KRE5 (Killer toxin-resistance protein 5) in Saccharomyces cerevisiae

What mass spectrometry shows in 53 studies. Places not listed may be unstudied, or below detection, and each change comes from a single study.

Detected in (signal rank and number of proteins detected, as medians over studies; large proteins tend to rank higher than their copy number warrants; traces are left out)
meiotic cells; #1200 of 2600 (1 study)
cultured cells; #1800 of 3700 (45 studies, middle half 1300 to 2200)

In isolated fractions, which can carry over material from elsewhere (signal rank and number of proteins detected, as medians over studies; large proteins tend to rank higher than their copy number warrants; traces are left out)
cultured cells, ER membranes, Rtn1 immunoisolation; #100 of 1600 (1 study)
cultured cells, vacuoles; #250 of 1600 (2 studies, 210 to 300)
cultured cells, vacuolar membrane; #510 of 2600 (1 study)
cultured cells, nucleus; #620 of 3400 (1 study)
cultured cells, crude membranes; #720 of 3500 (1 study)
cultured cells, 6,000 g pellet; #1100 of 4000 (1 study)

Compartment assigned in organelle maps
endoplasmic reticulum; yeast cells

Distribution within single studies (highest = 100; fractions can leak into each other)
fractions of cultured cells: ER membranes, Rtn1 immunoisolation 100, crude membranes 10, whole 9, carbonate-washed membranes 7
fractions of cultured cells: 6,000 g pellet 100, 3,000 g pellet 86, 1,000 g pellet 74, 12,000 g pellet 40, down to 24,000 g pellet 5

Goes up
tunicamycin (4 h) vs untreated — wild-type Saccharomyces cerevisiae cells grown in SCD medium — 3.5x (n=4)
tunicamycin (4 h) vs untreated, in rpn4 deletion cells — wild-type Saccharomyces cerevisiae cells grown in SCD medium — 2.2x (n=4)
42 °C for 30 min then recovery at 25 °C vs 25 °C — soluble fraction of Saccharomyces cerevisiae cultures — 2.1x (n=3)
8 mM DTT (2 h) vs untreated — whole-cell homogenate of Saccharomyces cerevisiae (strain SSY122) cells grown in SCD medium — 2x (n=3)
2 ug/ml tunicamycin (3 h) vs untreated — whole-cell homogenate of Saccharomyces cerevisiae (strain SSY122) cells grown in SCD medium — 2.6x (n=3)

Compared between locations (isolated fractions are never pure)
Elo3-isolated ER membranes vs whole cell lysate — Saccharomyces cerevisiae cells expressing Elo3 bait grown in SCD complete medium — 1.9x higher (n=3)
Rtn1-isolated ER membranes vs whole cell lysate — Saccharomyces cerevisiae cells expressing Rtn1 bait grown in SCD complete medium — 1.5x higher (n=3)

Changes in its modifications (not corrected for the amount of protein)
T291 phosphorylation (P22023): nitrogen starvation vs exponential growth, wild type — Saccharomyces cerevisiae wild-type cells grown in synthetic dextrose complete medium — 2.3x lower (n=6)